PSMB2 (Proteasome subunit beta) in Felis catus

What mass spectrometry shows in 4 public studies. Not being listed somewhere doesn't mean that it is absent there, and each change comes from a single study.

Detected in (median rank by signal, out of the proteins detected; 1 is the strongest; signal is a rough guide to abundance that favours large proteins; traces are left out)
- oocytes — no. 950 of 3200 (1 study)
- blood serum — no. 710 of 1600 (1 study)
- skeletal muscle — no. 920 of 2100 (1 study)
- connective tissue — no. 1200 of 1800 (1 study)
- renal cortex — no. 1800 of 2600 (1 study)